# Proteins of Percoll-purified mitochondria from Chlamydomonas reinhardtii [1-300 of 601]

Mitochondria were isolated from a cell wall-less strain of the green alga Chlamydomonas reinhardtii grown in acetate-containing TAP medium. Cells were gently broken with digitonin and the organelles were purified on a Percoll density gradient. This material was the starting point for purifying the mitochondrial ribosome.

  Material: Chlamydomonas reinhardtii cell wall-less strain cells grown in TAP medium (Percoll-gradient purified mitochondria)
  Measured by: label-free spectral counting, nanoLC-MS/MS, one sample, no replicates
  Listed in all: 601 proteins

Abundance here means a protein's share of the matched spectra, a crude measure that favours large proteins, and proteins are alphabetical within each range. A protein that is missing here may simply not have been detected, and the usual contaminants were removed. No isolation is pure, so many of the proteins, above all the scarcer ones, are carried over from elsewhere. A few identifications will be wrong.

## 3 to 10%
  Aconitate hydratase, mitochondrial (CHLRE_01g042750v5)

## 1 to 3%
  ADP,ATP carrier protein (ABT)
  Acetyl-coenzyme A synthetase (ACS3)
  Mitochondrial F1F0 ATP synthase associated 60.6 kDa protein (ASA1)
  Mitochondrial F1F0 ATP synthase associated 45.5 kDa protein (ASA2)
  Aspartate aminotransferase (AST1)
  ATP synthase subunit beta, mitochondrial (ATP2)
  ATP synthase subunit alpha (atpA)
  Catalase (CAT1)
  Citrate synthase (CHLRE_03g149100v5)
  Uncharacterized protein (CHLRE_09g393200v5)
  Transket_pyr domain-containing protein (CHLRE_12g537200v5)
  Mitochondrial chaperonin 60 (cpn60C)
  Glycine cleavage system P protein (GCSP)
  Mitochondrial substrate carrier protein (MITC14)
  Malate synthase (MS1)
  Malate dehydrogenase, mitochondrial (Q42686)

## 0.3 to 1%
  Succinate--CoA ligase (A8IQ05)
  Alanine aminotransferase (AAT1)
  Alanine-glyoxylate transaminase (AGT1)
  Mitochondrial F1F0 ATP synthase associated 36.3 kDa protein (ASA3)
  Mitochondrial F1F0 ATP synthase associated 31.2 kDa protein (ASA4)
  Mitochondrial F1F0 ATP synthase associated 19.5 kDa protein (ASA7)
  Acetyl-CoA acyltransferase (ATO1)
  Mitochondrial ATP synthase subunit 5, OSCP subunit (ATP5)
  Gamma carbonic anhydrase (CAG2)
  Uncharacterized protein (CHLRE_01g013700v5)
  formate C-acetyltransferase (CHLRE_01g044800v5)
  NAD(P) transhydrogenase (CHLRE_01g054500v5)
  Isocitrate dehydrogenase (CHLRE_02g143250v5)
  Malate dehydrogenase (CHLRE_02g145800v5)
  AAA domain-containing protein (CHLRE_03g144967v5)
  NADH dehydrogenase [ubiquinone] iron-sulfur protein 4, mitochondrial (CHLRE_03g146247v5)
  Aminomethyltransferase (CHLRE_03g193750v5)
  Succinate--CoA ligase (CHLRE_03g193850v5)
  Isocitrate dehydrogenase (CHLRE_04g214500v5)
  Voltage-dependent anion-selective channel protein (CHLRE_05g241950v5)
  Uncharacterized protein (CHLRE_05g247950v5)
  Elongation factor Tu (CHLRE_06g259150v5)
  Pyruvate dehydrogenase E1 component subunit alpha (CHLRE_07g337650v5)
  Acetyltransferase component of pyruvate dehydrogenase complex (CHLRE_09g386735v5)
  Uncharacterized protein (CHLRE_09g392867v5)
  PEROXIDASE_4 domain-containing protein (CHLRE_09g401886v5)
  Acyl-coenzyme A oxidase (CHLRE_11g467350v5)
  3-oxoacyl-[acyl-carrier-protein] reductase (CHLRE_12g495850v5)
  Aldedh domain-containing protein (CHLRE_12g500150v5)
  Methyltransferase (CHLRE_12g500500v5)
  Long-chain-fatty-acid--CoA ligase (CHLRE_12g507400v5)
  Uncharacterized protein (CHLRE_12g537450v5)
  ADK_lid domain-containing protein (CHLRE_12g557600v5)
  3-hydroxyisobutyrate dehydrogenase (CHLRE_14g630859v5)
  F-ATPase gamma subunit (CHLRE_15g635850v5)
  Mitochondrial proton/calcium exchanger protein (CHLRE_15g639150v5)
  Mitochondrial substrate carrier protein (CHLRE_15g641200v5)
  Methylmalonate semi-aldehyde dehydrogenase (CHLRE_16g675650v5)
  Acyl-coenzyme A oxidase (CHLRE_16g689050v5)
  FAD-binding domain-containing protein (CHLRE_16g690431v5)
  Pyr_redox_2 domain-containing protein (CHLRE_16g691552v5)
  Uncharacterized protein (CHLRE_16g695050v5)
  Phosphate acetyltransferase (CHLRE_17g699000v5)
  thioredoxin-dependent peroxiredoxin (CHLRE_17g743897v5)
  Cytochrome c1 (cyc1)
  Fumarate hydratase (FUM1)
  Gamma carbonic anhydrase (Gclp1)
  Dihydrolipoyl dehydrogenase (GCSL)
  Glycolate dehydrogenase (GYD1)
  NADP-dependent malic enzyme (MME6)
  Mitochondrial processing peptidase alpha subunit (MPPA2)
  NADH dehydrogenase [ubiquinone] flavoprotein 1, mitochondrial (NUO6)
  NADH:ubiquinone oxidoreductase 49 kD subunit (NUO7)
  NADH:ubiquinone oxidoreductase 39 kDa subunit (NUOA9)
  NADH:ubiquinone oxidoreductase B16.6 subunit (NUOB16)
  NADH:ubiquinone oxidoreductase 76 kDa subunit (NUOS1)
  Dihydrolipoamide succinyltransferase, oxoglutarate dehydrogenase E2 component (OGD2)
  Prohibitin (PHB1)
  Prohibitin (PHB2)
  Mitochondrial phosphate carrier 1, minor isoform (Q84X74)
  Ubiquinol:cytochrome c oxidoreductase 50 kDa core 1 subunit (QCR1)
  Cytochrome b-c1 complex subunit 7 (QCR7)
  Succinate dehydrogenase [ubiquinone] flavoprotein subunit, mitochondrial (SDH1)
  Succinate dehydrogenase [ubiquinone] iron-sulfur subunit, mitochondrial (SDH2)
  Serine hydroxymethyltransferase (shmt)

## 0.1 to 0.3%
  Pyruvate dehydrogenase E1 component subunit beta (A8JBC6)
  Serine glyoxylate aminotransferase (A8JFY9)
  Mitochondrial F1F0 ATP synthase associated 14.3 kDa protein (ASA5)
  Mitochondrial F1F0 ATP synthase associated 10.0 kDa protein (ASA8)
  F1F0 ATP synthase epsilon subunit (ATP15)
  Mitochondrial F1F0 ATP synthase, delta subunit (ATP4)
  ATP synthase subunit 6 (ATP6)
  ATP-sulfurylase (ATS2)
  Binding protein 1 (BIP1)
  Carbonic anhydrase (CAH4)
  Uncharacterized protein (CGL63)
  Predicted protein (CHLREDRAFT_18599)
  Agmatine deiminase (CHLRE_01g009350v5)
  AAA domain-containing protein (CHLRE_01g019850v5)
  Uncharacterized protein (CHLRE_02g079800v5)
  Flagellar associated protein (CHLRE_02g081050v5)
  Mitochondrial carrier protein (CHLRE_02g094250v5)
  1,4-dihydroxy-2-naphthoyl-CoA synthase (CHLRE_02g114250v5)
  Uncharacterized protein (CHLRE_02g119550v5)
  Aminotran_5 domain-containing protein (CHLRE_02g146250v5)
  Uncharacterized protein (CHLRE_02g147850v5)
  Uncharacterized protein (CHLRE_03g148300v5)
  EF-hand domain-containing protein (CHLRE_03g184250v5)
  NAD(P)-bd_dom domain-containing protein (CHLRE_03g199150v5)
  Dihydroorotate dehydrogenase (quinone), mitochondrial (CHLRE_03g199423v5)
  Short-chain dehydrogenase/reductase SDR (CHLRE_03g213313v5)
  J domain-containing protein (CHLRE_04g213985v5)
  Acyl-coenzyme A oxidase (CHLRE_05g232002v5)
  Glutamate dehydrogenase (CHLRE_05g232150v5)
  Uncharacterized protein (CHLRE_05g232752v5)
  Uncharacterized protein (CHLRE_06g254600v5)
  Aspartate aminotransferase (CHLRE_06g257950v5)
  Peroxisomal biogenesis factor 11 (CHLRE_06g263300v5)
  MalT-like TPR region domain-containing protein (CHLRE_06g267300v5)
  Malic enzyme (CHLRE_06g268750v5)
  3-hydroxyisobutyryl-CoA hydrolase (CHLRE_06g278215v5)
  Mitochondrial carrier protein (CHLRE_06g295400v5)
  Bac_surface_Ag domain-containing protein (CHLRE_06g308900v5)
  Glutaredoxin domain-containing protein (CHLRE_07g319100v5)
  Uncharacterized protein (CHLRE_07g321400v5)
  Uncharacterized protein (CHLRE_07g349350v5)
  MICOS complex subunit MIC60 (CHLRE_08g358950v5)
  EF-hand domain-containing protein (CHLRE_08g375200v5)
  Aldedh domain-containing protein (CHLRE_08g381702v5)
  Amino_oxidase domain-containing protein (CHLRE_09g389250v5)
  Uncharacterized protein (CHLRE_09g390604v5)
  Inorganic pyrophosphatase (CHLRE_09g394436v5)
  Uncharacterized protein (CHLRE_09g395350v5)
  Pentacotripeptide-repeat region of PRORP domain-containing protein (CHLRE_09g412150v5)
  4-aminobutyrate aminotransferase (CHLRE_09g413750v5)
  Uncharacterized protein (CHLRE_10g418450v5)
  Pterin-binding domain-containing protein (CHLRE_10g428550v5)
  Uncharacterized protein (CHLRE_10g434200v5)
  Mitochondrial glycoprotein (CHLRE_10g447100v5)
  Uncharacterized protein (CHLRE_10g463150v5)
  FSH1 domain-containing protein (CHLRE_11g467682v5)
  ADP-ribosylglycohydrolase (CHLRE_11g477950v5)
  FAD-binding FR-type domain-containing protein (CHLRE_11g481126v5)
  Uncharacterized protein (CHLRE_12g484700v5)
  Pyruvate carboxyltransferase domain-containing protein (CHLRE_12g485550v5)
  Tic40-related protein (CHLRE_12g490650v5)
  Uncharacterized protein (CHLRE_12g499800v5)
  FCP1 homology domain-containing protein (CHLRE_12g505950v5)
  3-hydroxybutyryl-CoA dehydrogenase (CHLRE_12g534350v5)
  Selenide, water dikinase (CHLRE_13g562501v5)
  NADPH:adrenodoxin oxidoreductase, mitochondrial (CHLRE_13g562550v5)
  AAA domain-containing protein (CHLRE_13g568400v5)
  glycerol-3-phosphate dehydrogenase (CHLRE_13g577450v5)
  Aldehyde dehydrogenase domain-containing protein (CHLRE_13g605650v5)
  Uncharacterized protein (CHLRE_14g615450v5)
  Mitochondrial NADH:ubiquinone oxidoreductase 23 kDa subunit (CHLRE_14g617826v5)
  UTP-monosaccharide-1-phosphate uridylyltransferase (CHLRE_14g621751v5)
  ABC transporter domain-containing protein (CHLRE_15g637761v5)
  Uncharacterized protein (CHLRE_16g650700v5)
  Tim44 domain-containing protein (CHLRE_16g660800v5)
  PKS_ER domain-containing protein (CHLRE_16g674050v5)
  Acyl-CoA dehydrogenase (CHLRE_16g675850v5)
  Adenylyl-sulfate kinase (CHLRE_16g677500v5)
  PKS_ER domain-containing protein (CHLRE_16g677950v5)
  Acyl-coenzyme A oxidase (CHLRE_16g687350v5)
  Acyl-CoA oxidase (CHLRE_16g695100v5)
  Probable acetate kinase (CHLRE_17g709850v5)
  NADH:flavin oxidoreductase/NADH oxidase N-terminal domain-containing protein (CHLRE_17g727300v5)
  PHB domain-containing protein (CHLRE_19g750847v5)
  Citrate synthase (CIS1)
  Mitochondrial cytochrome c oxidase subunit (COX12)
  Cytochrome c oxidase subunit II (cox2b)
  Mitochondrial cytochrome c oxidase subunit 4, 13 kD (COX4)
  Cytochrome c oxidase 11 kD subunit (COX5C)
  Cytochrome c oxidase subunit (COX90)
  Chaperonin 10 (CPN10)
  Dihydrolipoamide acetyltransferase component of pyruvate dehydrogenase complex (DLA3)
  CDP-Ethanolamine synthase (ECT)
  Glutamate dehydrogenase (gdh)
  Hydroxypyruvate reductase (HPR1)
  Heat shock protein 90C (HSP90C)
  Isocitrate dehydrogenase, NAD-dependent (IDH1)
  Malate dehydrogenase (MDH2)
  GrpE protein homolog (MGE1)
  Superoxide dismutase (MSD2)
  NADH:ubiquinone oxidoreductase subunit 10 (NUO10)
  NADH dehydrogenase [ubiquinone] 1 alpha subcomplex subunit 12 (NUO13)
  NADH:ubiquinone oxidoreductase 17 kDa subunit (NUO17)
  NADH:ubiquinone oxidoreductase 13 kDa subunit (NUO21)
  NADH:ubiquinone oxidoreductase 24 kD subunit (NUO5)
  NADH:ubiquinone oxidoreductase subunit 8 (NUO8)
  NADH:ubiquinone oxidoreductase ND9 subunit (NUO9)
  NADH:ubiquinone oxidoreductase 17.8 kDa subunit (NUOB10)
  NADH:ubiquinone oxidoreductase 14 kDa subunit (NUOB22)
  Mitochondrial NADH:ubiquinone oxidoreductase 13 kDa subunit (NUOB4)
  Mitochondrial NADH:ubiquinone oxidoreductase 16 kDa subunit (NUOP5)
  NADH:ubiquinone oxidoreductase 13 kD-like subunit (NUOS6)
  Ornithine transaminase (OTA1)
  Pyrroline-5-carboxylate reductase (PCR1)
  Protein disulfide-isomerase (PDI)
  Plasma membrane ATPase (PMH1)
  Peroxiredoxin type II (PRX4)
  Cytochrome b-c1 complex subunit Rieske, mitochondrial (risp)
  Succinate dehydrogenase subunit b560 (SDH3)
  SURF1-like protein (SHY1)
  Sulfite oxidase (SUOX1)
  Translocase of outer mitochondrial membrane (TOM20)
  40 kDa translocon at mitochondrial outer envelope membrane (TOM40)
  Uncoupling protein (UCP1)

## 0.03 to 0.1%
  Succinate dehydrogenase [ubiquinone] cytochrome b small subunit (A0A1Q2XCW7)
  Acyl carrier protein (ACP1)
  Adenylate kinase 1 (ADK1)
  Gamma carbonic anhydrase (CAG1)
  Acid phosphatase (CHLRE_01g002050v5)
  TPR_REGION domain-containing protein (CHLRE_01g025500v5)
  PKS_ER domain-containing protein (CHLRE_01g035350v5)
  Ribosomal_TL5_C domain-containing protein (CHLRE_02g081450v5)
  Uncharacterized protein (CHLRE_02g091450v5)
  Enoyl-CoA hydratase (CHLRE_02g091850v5)
  Electron transfer flavoprotein-ubiquinone oxidoreductase (CHLRE_02g094300v5)
  type II protein arginine methyltransferase (CHLRE_02g096400v5)
  Uncharacterized protein (CHLRE_02g099800v5)
  Small ribosomal subunit protein uS9c (CHLRE_02g106750v5)
  Uncharacterized protein (CHLRE_02g145452v5)
  Acetyl-CoA C-acetyltransferase (CHLRE_02g146050v5)
  Uncharacterized protein (CHLRE_03g145867v5)
  Small ribosomal subunit protein mS29 (CHLRE_03g176700v5)
  Metaxin (CHLRE_03g177900v5)
  Uncharacterized protein (CHLRE_03g179901v5)
  Long chain acyl-CoA synthetase 1 (CHLRE_03g182050v5)
  alanine--glyoxylate transaminase (CHLRE_03g182800v5)
  Lipoyl-binding domain-containing protein (CHLRE_03g185600v5)
  Ketoreductase domain-containing protein (CHLRE_03g191850v5)
  Uncharacterized protein (CHLRE_03g206450v5)
  Uncharacterized protein (CHLRE_03g211745v5)
  biotin synthase (CHLRE_06g261150v5)
  Uncharacterized protein (CHLRE_06g263250v5)
  Amidinotransferase (CHLRE_06g267350v5)
  Lon protease homolog (CHLRE_06g281350v5)
  RNA helicase (CHLRE_06g291150v5)
  Isovaleryl-CoA dehydrogenase, mitochondrial (CHLRE_06g296400v5)
  TPR protein (CHLRE_06g296500v5)
  MaoC-like domain-containing protein (CHLRE_06g308100v5)
  Uncharacterized protein (CHLRE_07g315550v5)
  SET domain-containing protein (CHLRE_07g321200v5)
  Aminotransferase class V domain-containing protein (CHLRE_07g322000v5)
  Mitochondrial ribosomal protein S17 (CHLRE_07g337800v5)
  Ribosomal_L2_C domain-containing protein (CHLRE_07g348850v5)
  adenylate kinase (CHLRE_08g377100v5)
  Uncharacterized protein (CHLRE_09g387134v5)
  Uncharacterized protein (CHLRE_09g388400v5)
  Large ribosomal subunit protein bL21m (CHLRE_09g388550v5)
  Isochorismatase domain-containing protein (CHLRE_09g403034v5)
  Uncharacterized protein (CHLRE_09g411300v5)
  Uncharacterized protein (CHLRE_10g459400v5)
  Uncharacterized protein (CHLRE_11g467640v5)
  Uncharacterized protein (CHLRE_12g499350v5)
  3-methyl-2-oxobutanoate hydroxymethyltransferase (CHLRE_12g508550v5)
  Uncharacterized protein (CHLRE_12g510900v5)
  Tim44 domain-containing protein (CHLRE_12g511100v5)
  Uncharacterized protein (CHLRE_12g537050v5)
  Peroxisomal biogenesis factor 11 (CHLRE_12g540500v5)
  FAA_hydrolase domain-containing protein (CHLRE_12g549450v5)
  AMP-binding domain-containing protein (CHLRE_13g566650v5)
  FAD-binding PCMH-type domain-containing protein (CHLRE_13g567100v5)
  WW domain-containing protein (CHLRE_13g569750v5)
  4-hydroxy-4-methyl-2-oxoglutarate aldolase (CHLRE_13g578150v5)
  Uncharacterized protein (CHLRE_13g584500v5)
  ATPase (CHLRE_14g619350v5)
  Uncharacterized protein (CHLRE_16g668350v5)
  Methylenetetrahydrofolate reductase (NAD(P)H) (CHLRE_16g676600v5)
  HotDog ACOT-type domain-containing protein (CHLRE_16g683350v5)
  ETF domain-containing protein (CHLRE_16g687950v5)
  GPR1/FUN34/yaaH family protein (CHLRE_17g700750v5)
  HMG box domain-containing protein (CHLRE_17g702650v5)
  GPR1/FUN34/yaaH family protein (CHLRE_17g702900v5)
  Uncharacterized protein (CHLRE_17g725400v5)
  2,4-dienoyl-CoA reductase [(3E)-enoyl-CoA-producing] (CHLRE_17g731850v5)
  2-methoxy-6-polyprenyl-1,4-benzoquinol methylase, mitochondrial (COQ5)
  Cytochrome c oxidase subunit II (cox2a)
  Cytochrome c oxidase subunit 3 (cox3)
  EnoylCoA hydratase/isomerase (ECH1)
  Elongation factor Ts, mitochondrial (EFTS)
  Glycine cleavage system H protein (GCSH)
  Hybrid-cluster protein (HCP2)
  Mitochondrial processing peptidase alpha subunit (MPPA1)
  Mitochondrial ribosomal protein L19 (MRPL19)
  NADH-ubiquinone oxidoreductase chain 5 (ND5)
  Mitochondrial NADH:ubiquinone oxidoreductase 7.5 kDa subunit (NUOA1)
  NADH:ubiquinone oxidoreductase 12.5 kDa subunit (NUOA8)
  NADH:ubiquinone oxidoreductase B14 subunit (NUOB14)
  NADH:ubiquinone oxidoreductase 11 kDa subunit (NUOB8)
  Mitochondrial NADH:ubiquinone oxidoreductase 10 kDa subunit (NUOP1)
  Mitochondrial NADH:ubiquinone oxidoreductase 19 kDa subunit (NUOP3)
  NADH:ubiquinone oxidoreductase 10 kDa subunit (NUOS5)
  Plasma membrane ATPase (PMA2)
  Calreticulin (Q9STD3)
  Mitochondrial ubiquinol-cytochrome c oxidoreductase subunit 9 (QCR9)
  Sulfite reductase (SIR3)
  CR042 protein (SSA13)
  Predicted protein (TEF16)
  Uncharacterized protein (TEF29)
  Ubiquitin-ribosomal protein eL40y fusion protein (UBI3/UBI1)

Tricarboxylic acid cycle enzymes (aconitase, citrate synthase, malate, isocitrate and succinate dehydrogenases) lead the list, together with ATP synthase subunits, the algal-specific ATP synthase-associated ASA proteins and the ADP/ATP carrier. Glycine cleavage system components and glycolate dehydrogenase reflect photorespiratory metabolism, which takes place in the mitochondria of this alga. Catalase and malate synthase are normally peroxisomal, so their high ranks may partly reflect co-purifying peroxisomes.